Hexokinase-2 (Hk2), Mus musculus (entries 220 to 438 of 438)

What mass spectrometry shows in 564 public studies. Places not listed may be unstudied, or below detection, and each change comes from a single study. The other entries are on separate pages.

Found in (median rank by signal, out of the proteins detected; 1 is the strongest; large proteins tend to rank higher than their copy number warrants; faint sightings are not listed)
- gastric epithelial cells	no. 2000 of 4400 (1 study)
- naive CD4+ T cells	no. 1700 of 3100 (1 study)
- cortico-hippocampal neurons	no. 1900 of 3800 (1 study)
- B cells	no. 2800 of 7000 (2 studies, 1200 to 4400)
- mast cells	no. 2700 of 6600 (1 study)
- spinal cord stem cell cultures	no. 3100 of 7700 (1 study)
- skin fibroblasts	no. 2600 of 5400 (1 study)
- NCU10K cells	no. 2100 of 3600 (1 study)
- stomach	no. 3200 of 7700 (3 studies, 3100 to 3700)
- brain endothelial cells	no. 3000 of 6400 (2 studies, 2400 to 3600)
- preMegE bone marrow progenitors	no. 2400 of 4200 (1 study)
- sciatic nerve	no. 3200 of 7000 (3 studies, 3000 to 3200)
- inhibitory forebrain neurons	no. 2300 of 3800 (1 study)
- liver-recruited macrophages	no. 2600 of 4600 (1 study)
- reprogrammed hepatocytes	no. 2400 of 3800 (1 study)
- hippocampal neurons	no. 3700 of 8000 (1 study)
- marginal zone B cells	no. 2900 of 4900 (1 study)
- splenic marginal zone B cells	no. 2900 of 4900 (1 study)
- spermatocytes	no. 3500 of 7000 (1 study)
- cortical neurons (Mus musculus with West Nile virus)	no. 3000 of 4800 (1 study)
- cortical neurons	no. 3200 of 5400 (3 studies, 3000 to 3400)
- dorsal root ganglion	no. 3800 of 7600 (2 studies, 940 to 6700)
- hepatocytes	no. 3900 of 7700 (2 studies, 2700 to 5100)
- round spermatids	no. 3300 of 5200 (1 study)
- brain	no. 3900 of 6000 (9 studies, middle half 1700 to 4600)
- cortex	no. 4100 of 6700 (1 study)
- prefrontal cortex	no. 4100 of 6200 (1 study)
- thalamus	no. 5800 of 8800 (1 study)
- primary neurons	no. 6300 of 9200 (1 study)

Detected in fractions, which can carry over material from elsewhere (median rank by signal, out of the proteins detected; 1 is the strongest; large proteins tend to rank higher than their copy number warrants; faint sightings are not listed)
- retina photoreceptor segments, photoreceptor segments	no. 47 of 3000 (1 study)
- heart left ventricle, soluble fraction	no. 75 of 3800 (1 study)
- gastrocnemius muscle, soluble fraction	no. 82 of 4300 (1 study)
- heart, integral membranes	no. 45 of 1100 (1 study)
- skeletal muscle, cytosol	no. 66 of 1500 (1 study)
- heart, membranes	no. 160 of 3800 (2 studies, 78 to 240)
- brown adipose tissue, mitochondria	no. 100 of 1100 (7 studies, 56 to 260)
- striatum, synaptosomes	no. 290 of 7800 (1 study)
- retina, membranes	no. 170 of 2600 (2 studies, 160 to 180)
- retina outer nuclear layer, outer nuclear layer	no. 210 of 3200 (1 study)
- pancreas, extracellular matrix-enriched fraction	no. 130 of 1200 (1 study)
- embryonic stem cells, nuclear extract	no. 250 of 3200 (2 studies, 100 to 400)
- embryonic stem cells, cytosol	no. 270 of 3300 (1 study)
- bone marrow, membranes	no. 480 of 8500 (1 study)
- brown adipocytes, mitochondria	no. 330 of 3200 (1 study)
- heart, decellularized extracellular matrix	no. 300 of 2600 (1 study)
- heart, mitochondria	no. 220 of 1300 (11 studies, middle half 200 to 310)
- cerebellar neurons, axons	no. 210 of 1100 (1 study)
- skeletal muscle, soluble fraction	no. 350 of 3100 (1 study)
- lung, integral membranes	no. 350 of 2200 (1 study)
- C2C12 cells, cytoplasm	no. 640 of 6900 (1 study)
- embryonic stem cells, cell surface	no. 270 of 1000 (1 study)
- embryonic fibroblasts, membranes	no. 520 of 3700 (1 study)
- skeletal muscle, integral membranes	no. 320 of 1100 (1 study)
- embryonic stem cells, nucleus	no. 720 of 5400 (2 studies, 500 to 940)
- stem cells, chromatin	no. 710 of 4300 (1 study)
- small intestinal epithelial cells, membranes	no. 890 of 6400 (1 study)
- GT1-7 cells, mitochondria	no. 660 of 3400 (1 study)
- embryonic stem cells, chromatin	no. 680 of 3500 (3 studies, 520 to 1800)
- hepatic stellate cells, cytosol	no. 640 of 3100 (1 study)
- skeletal muscle, insoluble fraction	no. 490 of 1800 (1 study)
- cancer-associated fibroblasts, culture medium	no. 700 of 3400 (1 study)
- pancreas, soluble fraction	no. 770 of 4000 (1 study)
- mesothelial cells, membranes	no. 1000 of 6000 (1 study)
- embryonic stem cells, mitotic chromosomes	no. 750 of 3100 (1 study)
- epiblast stem cells, chromatin	no. 900 of 4000 (1 study)
- GT1-7 cells, light organelle pellet	no. 850 of 3500 (1 study)
- T-cell blasts, T-cell immunological synaptosomes	no. 910 of 3300 (1 study)
- primary myoblasts, cytoplasm	no. 1000 of 3800 (1 study)
- pluripotent stem cells, chromatin	no. 1400 of 5600 (1 study)
- gonadal white adipocytes, culture medium	no. 1500 of 6900 (1 study)
- small intestinal epithelial cells, cytosol	no. 1300 of 4900 (1 study)
- bone marrow, cytoplasm	no. 1600 of 7300 (1 study)
- mesothelial cells, cytosol	no. 1200 of 4200 (1 study)

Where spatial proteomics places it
- mitochondrion	cortical neurons, RAW264.7 cells

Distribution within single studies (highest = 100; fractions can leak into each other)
- brown adipose tissue mitochondria 100, heart mitochondria 38, liver mitochondria 8, kidney mitochondria 4
- right ventricle 100, left ventricle 69, left atrium 34, right atrium 24
- kidney 100, brain 75, liver 55
- heart 100, skeletal muscle 99, subcutaneous white adipose tissue 31, gonadal adipose tissue 30, down to brain 5
- paw skin 100, sciatic nerve 36, dorsal root ganglion 11, dorsal spinal cord 5
- fractions of neural stem cells: whole 100, cytosol 91, nucleus 40
- retina 100, cone photoreceptors 72, rod photoreceptors 39
- fractions of 4T1 cells: 2800 g pellet 100, blebbisomes 30, large extracellular vesicles 29, small extracellular vesicles 7, down to motile vesicles 3

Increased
- high-fat diet vs normal chow diet — aorta arch of adult male Ldlr-/- mice — 2-fold (n=5)
- high-fat diet vs regular chow diet, 6 months — aorta of Ldlr-deficient mice — quantified only in HFD 6 months (n=4)
- LPS + IL-4 stimulation vs naive — primary B cells from mouse lymph nodes, activated in culture — 28-fold (n=3)
- activated vs naive — primary B cells from mouse lymph nodes — 17-fold (n=3)
- LPS and IL-4 (24 h) vs naive — CD19+ B cells sorted from lymph nodes of adult C57BL/6 mice — 12-fold (n=3)
- TLR9 ligand added vs none, in wild-type B cells stimulated with anti-IgM and anti-CD40 — splenic CD23+ B cells from mice, purified and stimulated in vitro — 2.2-fold (n=4)
- TLR9 ligand added vs none, in Rock1 knockout B cells stimulated with anti-IgM and anti-CD40 — splenic CD23+ B cells from mice, purified and stimulated in vitro — 2.2-fold (n=4)
- anti-CD40 (40 h) vs naive — B cells purified from lymph nodes of adult C57BL/6 mice — 7.6-fold (n=3)
- anti-CD40 + IL-4 (40 h) vs naive — B cells purified from lymph nodes of adult C57BL/6 mice — 26-fold (n=3)
- anti-IgM (40 h) vs naive — B cells purified from lymph nodes of adult C57BL/6 mice — 25-fold (n=3)
- anti-IgM + anti-CD40 (40 h) vs naive — B cells purified from lymph nodes of adult C57BL/6 mice — 51-fold (n=3); this study has 2 more such comparisons
- blastocyst vs full-grown oocyte — blastocysts from C57BL/6J female x PWK/PhJ male mice, cultured in vitro from 8-cell embryos vs full-grown oocytes of C57BL/6J female mice — quantified only in Blastocyst (n=2)
- mTOR inhibitor (2 days) vs normal E4.5 — single pre-implantation mouse embryos — 1.8-fold (n=5)
- leukemia with heterozygous mutant IL7R vs control pro/pre-B cells — sorted CD45-intermediate B220-intermediate IgM-negative pro- and pre-B cell precursors from bone marrow of mice — 6.5-fold (n=3)
- leukemia with homozygous mutant IL7R vs control pro/pre-B cells — sorted CD45-intermediate B220-intermediate IgM-negative pro- and pre-B cell precursors from bone marrow of mice — 5.1-fold (n=3)
- Mtch2 siRNA knockdown vs control siRNA — mitochondria isolated from immortalized mouse brown adipocytes differentiated in culture — 1.6-fold (n=4)
- cold (6 °C) for 24 h vs thermoneutrality (30 °C) — crude mitochondrial fraction from brown adipose tissue of adult mice — 3.5-fold (n=3)
- cold (6 °C) for 3 days vs thermoneutrality (30 °C) — crude mitochondrial fraction from brown adipose tissue of adult mice — 3.9-fold (n=3)
- Ant2 knockout vs wild type — CD8 T cells from spleen of mice — quantified only in Ant2 knockout (n=5)
- CD3/CD28 stimulation for 48 h vs not stimulated, Foxk1 knockout — CD8+ T cells from wild-type mice — 23-fold (n=4)
- DSS colitis day 10 vs healthy — decellularized extracellular matrix of colon from mice — 2.2-fold (n=5)
- Citrobacter rodentium infection (14 days) vs uninfected, in epithelial Dhps-deleted mice — isolated colonic epithelial cells of mice — 1.6-fold (n=3)
- epithelial Dhps deletion vs floxed control, both infected with Citrobacter rodentium — isolated colonic epithelial cells of mice — 2.7-fold (n=3)
- lysolecithin lesion at 7 dpi vs no injection — corpus callosum of mice — 5.3-fold (n=4)
- lysolecithin lesion at 14 dpi vs no injection — corpus callosum of mice — 5.8-fold (n=5)
- Clpp knockout vs control, both with non-targeting siRNA — immortalized mouse embryonic fibroblasts — 1.9-fold (n=3)
- Clpp knockout plus Lonp1 knockdown vs control — immortalized mouse embryonic fibroblasts — 1.7-fold (n=3)
- wild-type LSD1 rescue vs Lsd1 knockout — mouse CCE embryonic stem cells — 1.3-fold (n=4)
- Ssbp1 knockout vs control — ultrapure mitochondria isolated from hearts of 17-week-old mice — 1.6-fold (n=5)
- cardiac-specific Cox10 knockout vs wild type — heart of young mice — 1.5-fold (n=5)
- Polrmt knockout vs control — Percoll-purified mitochondria from hearts of mice — 2-fold (n=9)
- Lrpprc knockout vs control at 7 weeks of age — Percoll-purified mitochondria from hearts of mice — 2.1-fold (n=4)
- day 4 neutrophils vs day 0 progenitors, control cells — neutrophils differentiated from mouse Hoxb8 cells for 4 days vs mouse Hoxb8 cell-derived progenitors, before differentiation — 2.3-fold (n=3)
- LPS (24 h) vs untreated, in wild type cells — immortalized adult-derived mouse microglial (IMG) cells — 1.5-fold (n=3)
- LPS (24 h) vs untreated, in Kdm5b knockout cells — immortalized adult-derived mouse microglial (IMG) cells — 1.6-fold (n=3)
- Pam3CSK4 (100 ng/mL, 6 h) vs untreated — immortalized bone-marrow-derived macrophages from mice — 1.6-fold (n=3)
- Mycobacterium tuberculosis infection (MOI 5, 24 h) vs uninfected — J774.2 mouse macrophage cells — 1.5-fold (n=3)
- CDAHFD vs regular chow — liver of mice — 1.8-fold (n=6)
- CCl4 vs olive oil control — liver of male C57BL/6 mice — 1.7-fold (n=3)
- hepatocyte Tsc1 knockout with RagA GTP vs wild type — livers of adult female mice after 24 h fasting — 1.9-fold (n=4)
- liver-specific Lonp1 knockout vs wild type — liver of mice — 1.7-fold (n=3)
- hepatocyte-specific Atg7 knockout vs control — cytoplasmic fraction of livers from 3-month-old C57BL/6 mice — 11-fold
- hepatocyte Atg7 knockout with p62 S351A vs control — cytoplasmic fraction of livers from 3-month-old C57BL/6 mice — 5.7-fold
- hepatocyte Atg7 knockout with p62 T352A vs control — cytoplasmic fraction of livers from 3-month-old C57BL/6 mice — 2.4-fold
- fast food-mimicking diet vs low-fat diet, both at 22 °C for 24 weeks — liver of adult male mice — 3.9-fold (n=6)
- high-fat diet vs normal chow diet — liver of mice — 2.3-fold (n=8)
- LPS vs saline control — lung of adult male C57BL/6 mice — 1.6-fold (n=3)
- LPS (100 ng/ml, 24 h) vs untrained — macrophages differentiated in culture from mouse Hoxb8 progenitors with M-CSF — 1.6-fold (n=4)
- osmotic stress (sucrose 450 mosm/L, 24 h) vs control medium, both mock transfected — mouse embryonic fibroblast (MEF) cells — 1.7-fold (n=5)
- osmotic stress (sucrose 450 mosm/L, 24 h) vs control medium, both Bpgm knockdown — mouse embryonic fibroblast (MEF) cells — 2-fold (n=5)
- monocytic MDSC vs TAM — purified monocytic myeloid-derived suppressor cells differentiated ex vivo from bone marrow of C57BL/6 mice vs ex vivo differentiated bone marrow-derived myeloid cells of C57BL/6 mice cultured in B16F0-MCSF conditioned medium — 3.8-fold (n=3)
- CpG vs mock — MutuDC dendritic cell line from mouse — 2.6-fold (n=3)
- 24 h activation with anti-CD3/CD28 vs resting, young mice — naive CD4+ T cells purified from spleens of mice — 2.3-fold (n=3)
- valinomycin vs vehicle — mouse NIH-3T3 fibroblasts — 1.9-fold (n=3)
- anoxia vs normoxia, both in soft collagen matrix — NIH 3T3 mouse fibroblasts embedded in 3D collagen type I matrices — 2.8-fold (n=3)
- anoxia vs normoxia, both in stiff collagen matrix — NIH 3T3 mouse fibroblasts embedded in 3D collagen type I matrices — 2.2-fold (n=3)
- treated vs untreated — proximal colon of mice — 1.5-fold (n=8)
- round spermatids vs late diplotene spermatocytes — sorted male germ cells from mouse testis — 45-fold (n=3)
- early pachytene vs zygotene spermatocytes — sorted male germ cells from mouse testis — 2-fold (n=3)
- cold (5 °C) vs thermoneutral (30 °C), 3 weeks — subcutaneous white adipose tissue of male C57BL/6J mice — 4.3-fold (n=5)
- NHWD870 (4 mg/kg, 3 weeks) vs untreated — testis of six-week-old male C57 mice — 1.4-fold (n=3)
- 5% protein vs 20% protein diet, both high-carbohydrate, wild type — white adipose tissue of mice — 3.4-fold (n=4)

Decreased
- Myc knockout vs control — splenic follicular B cells from mice, sorted and activated in culture with anti-IgM and IL-4 for 24 h — 2.1-fold (n=3)
- obese vs lean mice, ultracentrifugation-isolated AdEVs — adipocyte-derived extracellular vesicles from epididymal white adipose tissue of male C57BL/6J mice, isolated by ultracentrifugation — 2.1-fold (n=4)
- rapamycin vs no rapamycin, both with anti-IgM + anti-CD40 + IL-4 — primary B cells from mouse lymph nodes, activated in culture — 1.9-fold (n=3)
- high-fat diet vs normal chow diet — interscapular brown adipose tissue of mice — 1.9-fold (n=4)
- 12 weeks high-fat diet vs chow diet, in wild type — brown adipose tissue of mice — 1.6-fold (n=4)
- Zbed6 knockout vs wild type — C2C12 mouse myoblast cells — 1.8-fold
- PD184352 (2 uM) vs no inhibitor, both GP33-stimulated for 24 h — CD8 T cells sorted from lymph nodes of P14 TCR-transgenic mice after in vitro peptide stimulation — 1.7-fold (n=3)
- wild-type C. rodentium-attached cells (6 dpi) vs uninfected — EpCAM+ colonic epithelial cells sorted from distal colon of C57BL/6 mice — 2.5-fold (n=3)
- CRM12 C. rodentium-attached cells (6 dpi) vs uninfected — EpCAM+ colonic epithelial cells sorted from distal colon of C57BL/6 mice — 2.2-fold (n=3)
- C. rodentium-attached vs non-attached cells, wild-type infection at 6 dpi — EpCAM+ colonic epithelial cells sorted from distal colon of C57BL/6 mice — 1.6-fold (n=3)
- C. rodentium-attached vs non-attached cells, CRM12 infection at 6 dpi — EpCAM+ colonic epithelial cells sorted from distal colon of C57BL/6 mice — 1.6-fold (n=3)
- ZNG1 mutant vs wild type, both with Beng50 — cultured mouse cells with mutant ZNG1 vs cultured mouse cells with wild-type ZNG1 — 2.3-fold (n=4)
- Usp30 knockout vs wild type, IL-2 maintained — in vitro activated cytotoxic T lymphocytes from mouse, maintained in IL-2 — 1.9-fold (n=4)
- Usp30 knockout vs wild type, both restimulated with anti-CD3 for 4.5 h — in vitro activated cytotoxic T lymphocytes from mouse, maintained in IL-2 — 2-fold (n=4)
- Usp30 knockout vs wild type, both restimulated with anti-CD3 for 4.5 h plus cycloheximide — in vitro activated cytotoxic T lymphocytes from mouse, maintained in IL-2 — 2.2-fold (n=4)
- oxaliplatin (50 uM, 48 h) vs vehicle — cultured dorsal root ganglion explants of adult wild-type mice — 2.6-fold (n=4)
- oxaliplatin (25 uM, 48 h) vs vehicle — cultured dorsal root ganglion explants of adult wild-type mice — 1.9-fold (n=4)
- 48 h of epiblast-like cell induction vs untreated — mouse embryonic stem cells (E14TG2a) differentiated towards epiblast-like cells — 1.5-fold (n=4)
- 72 h of epiblast-like cell induction vs untreated — mouse embryonic stem cells (E14TG2a) differentiated towards epiblast-like cells — 2-fold (n=4)
- Lsd1 knockout vs wild type — mouse CCE embryonic stem cells — 1.4-fold (n=4)
- epiblast-like cells (48 h differentiation) vs naive embryonic stem cells, both wild type — epiblast-like cells differentiated for 48 h from mouse J1 embryonic stem cells vs naive mouse J1 embryonic stem cells cultured in 2i/LIF — 1.6-fold (n=3)
- 8 weeks high-fat diet vs 8 weeks regular chow — epididymal visceral white adipose tissue of mice — 3.4-fold (n=5)
- 4 weeks high-fat diet then 4 weeks chow vs 8 weeks regular chow — epididymal visceral white adipose tissue of mice — 2-fold (n=5)
- 50 nM rapamycin (40 h) vs DMSO in Ctu1 knockout cells — mouse EPP2 pancreatic cancer cells with doxycycline-induced Cas9 — 1.5-fold (n=5)
- 48 h vs 0 h — mouse embryonic stem cell-derived gastruloids — 1.5-fold (n=3)
- 72 h vs 0 h — mouse embryonic stem cell-derived gastruloids — 2-fold (n=3)
- 96 h vs 0 h — mouse embryonic stem cell-derived gastruloids — 1.7-fold (n=3)
- 120 h vs 0 h — mouse embryonic stem cell-derived gastruloids — 1.6-fold (n=3)
- AAV wild-type Rbm20 vs PBS, in wild-type mice — hearts of mice — 1.5-fold (n=4)
- Rbm20-R636Q homozygous (DCM) vs wild type, both given PBS — hearts of mice — 1.6-fold (n=4)
- differentiated enterocyte-like state (Wnt inhibition with IWP-2) vs crypt-like state (Wnt stimulation with CHIR99021) — mini-gut organoids grown from mouse Lgr5+ intestinal stem cells in Matrigel — 2.6-fold (n=3)
- differentiated (Wnt inhibition, IWP-2) vs crypt-like (Wnt stimulation, CHIR99021) — mini-gut organoids grown in Matrigel from mouse Lgr5+ intestinal stem cells — 2.6-fold (n=3)
- methionine-deprived diet vs control diet, both after ischemia-reperfusion injury — kidney of male mice — 2.1-fold (n=3)
- p62 T352A knock-in vs p62 wild type, both with hepatocyte Atg7 knockout — cytoplasmic fraction of livers from 3-month-old C57BL/6 mice — 5.1-fold
- lorlatinib vs DMSO — mouse lung tumor-derived cells expressing Eml4-Alk variant 1 — 2-fold (n=4)
- IL-4 vs untreated — cultured primary mouse mast cells — 2.4-fold (n=4)
- IgE and IL-4 vs untreated — cultured primary mouse mast cells — 2.8-fold (n=4)
- E15.5 vs E14 — neocortex lysate of CD-1 mice — 2.4-fold (n=3)
- ERK inhibitor (24 h) vs DMSO — primary myoblasts isolated from mouse gastrocnemius muscle and expanded in culture — 2.1-fold (n=3)
- rd10 retinal degeneration vs wild type — retinas of young adult C57BL/6J mice raised in the dark until P28 then in cyclic light — 9.1-fold (n=6)
- zygotene vs leptotene spermatocytes — sorted male germ cells from mouse testis — 1.9-fold (n=3)
- retinoic acid (36 h) vs untreated — in vitro cultured undifferentiated spermatogonia from mouse testis — 1.5-fold (n=3)
- high-fat diet vs control diet — visceral white adipose tissue of adult male C57BL/6 mice — 1.9-fold (n=6)
- high-fat diet in low responders vs control diet — visceral white adipose tissue of adult male C57BL/6 mice — 1.9-fold (n=6)

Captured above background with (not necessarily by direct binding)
- doxycycline-induced V2 complementation vs no doxycycline — BiCAP GFP-trap pull-downs of FAM134B1-Venus fragment complexes from C2C12 myotubes — 2.2-fold (n=4)
- FAM134B1/FAM134B2 complex pull-down vs uninduced control — BiCAP GFP-trap pull-downs of FAM134B1-Venus fragment complexes from C2C12 myotubes — 2.4-fold (n=4)
- DPPA3-FLAG anti-FLAG pull-down vs control IgG — anti-FLAG pull-downs from formaldehyde-crosslinked doxycycline-inducible Dppa3-FLAG mouse embryonic stem cells — 4.2-fold (n=3)

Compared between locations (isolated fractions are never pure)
- MoVes vs small EVs — extracellular vesicles from mouse 4T1 breast cancer cells — 2.3-fold lower (n=3)
- MoVes vs large EVs — extracellular vesicles from mouse 4T1 breast cancer cells — 12-fold lower (n=3)
- GFP-positive interneurons vs GFP-negative cells, both from sham mice — Mus musculus — 5.5-fold lower (n=6)
- heart vs brown adipose tissue — Mus musculus mitochondria — 2.4-fold lower (n=5)
- heart vs skeletal muscle mitochondria, fed — Mus musculus mitochondria — 2.9-fold lower (n=5)
- kidney vs brain — Mus musculus — 1.3-fold higher (n=2)
- left atrium vs left ventricle — heart tissue of mice — 2-fold lower (n=3)
- liver vs heart — Mus musculus mitochondria — 4.9-fold lower (n=5)
- liver vs brain — Mus musculus — 1.4-fold lower (n=2)
- lung vs liver, ZT7 — Mus musculus nuclear extract — 2.2-fold higher (n=3)
- lung vs liver, ZT10 — Mus musculus nuclear extract — 2-fold higher (n=3)
- nucleus vs whole cell input — mouse neural stem cells — 2.5-fold lower (n=4)
- nucleus vs cytosol — mouse neural stem cells — 2.3-fold lower (n=4)
- pDC vs cDC1 — Mus musculus — 3.6-fold lower (n=4)
- pDC vs cDC2 — Mus musculus — 3.3-fold lower (n=4)
- preCFU-E vs preMegE, both wild type — Mus musculus — 1.8-fold lower (n=3)
- outer nuclear layer vs photoreceptor segments, in control mice — Mus musculus — 5.6-fold lower (n=6)
- right atrium vs right ventricle — heart tissue of mice — 4-fold lower (n=3)
- TIS vs parental cell lysate — Mus musculus T-cell blasts — 3-fold lower (n=3)
- exosomes vs parental cell lysate — Mus musculus T-cell blasts — 1.8-fold lower (n=3)
- exosomes vs parental cell lysate — Mus musculus T-cell blasts — 4-fold lower (n=3)
- CD8+ vs CD4+ T-cell blast lysate — Mus musculus T-cell blasts — 1.5-fold higher (n=3)
- tendon vs central muscle — soleus muscle of mice, dissected into parts — 2.3-fold lower (n=4)

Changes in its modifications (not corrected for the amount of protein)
- S122 phosphorylation (O08528): chronic insulin vs untreated, both insulin-stimulated — mouse 3T3-L1 adipocytes differentiated in culture — 1.6-fold lower (n=4)
- S122 phosphorylation (O08528): dexamethasone vs untreated, both insulin-stimulated — mouse 3T3-L1 adipocytes differentiated in culture — 1.5-fold higher (n=4)
- S340 phosphorylation (O08528): EPO vs untreated, wild-type JAK2 — mouse Ba/F3 pro-B cells expressing JAK2 — 2-fold higher (n=4)
- S340 phosphorylation (O08528): ruxolitinib and EPO vs EPO alone, wild-type JAK2 — mouse Ba/F3 pro-B cells expressing JAK2 — 2-fold lower (n=4)
- S415 phosphorylation (O08528): Ybx1 shRNA knockdown vs non-targeting shRNA — mouse Ba/F3 pro-B cells expressing JAK2 V617F — quantified only in shNT control (n=4)